**Dnah7c (Dynein axonemal heavy chain 7), Mus musculus**

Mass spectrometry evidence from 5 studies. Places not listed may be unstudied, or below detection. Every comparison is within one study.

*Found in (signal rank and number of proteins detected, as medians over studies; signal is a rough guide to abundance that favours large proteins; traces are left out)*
- sperm | rank 280 of 4600 (2 studies, 200 to 360)
- pluripotent stem cells | rank 2500 of 7000 (1 study)
- gonadal adipose tissue | rank 2700 of 6400 (1 study)
- pre-B cells | rank 2100 of 3100 (1 study)
- large intestine | rank 3600 of 7300 (1 study)
- stomach | rank 3700 of 7100 (1 study)
- subcutaneous white adipose tissue | rank 3600 of 6100 (1 study)

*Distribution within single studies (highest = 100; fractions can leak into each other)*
- lung 100, gonadal adipose tissue 89, subcutaneous white adipose tissue 70, large intestine 66, down to bone marrow 30